Title: Hydroxymethylglutaryl-CoA lyase (mvaB), Pseudomonas putida

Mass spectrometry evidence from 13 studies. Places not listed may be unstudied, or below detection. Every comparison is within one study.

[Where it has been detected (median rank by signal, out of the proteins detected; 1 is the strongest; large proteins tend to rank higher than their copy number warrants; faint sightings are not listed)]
cultured cells	#860 of 2000 (13 studies, middle half 770 to 930)

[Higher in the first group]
isoprenol vs no isoprenol — Pseudomonas putida KT2440 strain HGL0496 cultured in M9 glucose medium — 4.4-fold (n=3)
isoprenol vs no isoprenol — Pseudomonas putida KT2440 strain HGL0500 cultured in M9 glucose medium — 4.4-fold (n=3)
isoprenol vs no isoprenol — Pseudomonas putida KT2440 strain HGL0638 cultured in M9 glucose medium — 3.3-fold (n=3)
isoprenol vs no isoprenol — Pseudomonas putida KT2440 strain HGL0640 cultured in M9 glucose medium — 4.7-fold (n=3)
2 g/L isoprenol vs glucose — Pseudomonas putida KT2440 wild-type cells carrying plasmid pTE518 — 1.9-fold (n=2)
30 mM NaF vs no NaF in PP_3125 deletion — Pseudomonas putida KT2440 cells in early exponential growth — 1.8-fold (n=3)